Title: wza Wza, Flavobacterium johnsoniae [A5FN23]

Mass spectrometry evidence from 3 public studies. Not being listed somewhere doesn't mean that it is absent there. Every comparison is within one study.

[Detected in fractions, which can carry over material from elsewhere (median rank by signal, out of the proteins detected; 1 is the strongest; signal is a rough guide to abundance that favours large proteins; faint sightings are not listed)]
- cultured cells, outer membrane | #90 of 1800 (1 study)
- cultured cells, membranes | #320 of 1700 (2 studies, 260 to 380)

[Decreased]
- outer membrane fraction of Flavobacterium johnsoniae UW101 grown in CYE medium; lolB1 deletion vs wild type: 6.5-fold (n=5)
- membranes of Flavobacterium johnsoniae UW101 bamA depletion strain grown in CYE medium; BamA depletion (aTC removed 6 h) vs BamA induced (with aTC): 1.8-fold (n=3)